**Targeted polar metabolites and lipids in liver of saline-treated control mice**

This is liver from mice given saline as the control for a metformin dose study. Metformin lowers hepatic glucose output and is thought to act partly on liver energy metabolism. A targeted HILIC LC-MS panel in positive ion mode measured phospholipids, triglycerides, short-chain acylcarnitines, choline and several small polar metabolites.

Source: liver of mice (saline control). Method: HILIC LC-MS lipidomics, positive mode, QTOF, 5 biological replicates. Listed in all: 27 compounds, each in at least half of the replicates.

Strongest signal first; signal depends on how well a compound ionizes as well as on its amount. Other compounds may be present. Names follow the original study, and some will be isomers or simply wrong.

- PC 34:2
- Choline
- PC 38:6
- PC 36:4
- TG 52:3
- PE 34:2
- PE 38:4
- Hypoxanthine
- PC 34:3
- PC 38:4
- CAR 3:0
- TG 54:4
- Isoleucine
- PE 36:2
- PC 32:0
- PE 36:3
- PC 40:6
- PC 32:1
- CAR 2:0
- TG 50:2
- PC 32:2
- TG 50:6
- 1-Methylhistidine
- PE 38:6
- CAR 4:0
- CAR 5:0
- CAR 6:0

PC 34:2 leads, and PC 38:6, a species that typically carries docosahexaenoic acid, ranks third. Propionylcarnitine (CAR 3:0) gives a stronger signal than acetylcarnitine (CAR 2:0) here. Ionization efficiency differs widely between lipid and polar classes, so cross-class ranking is not a measure of abundance.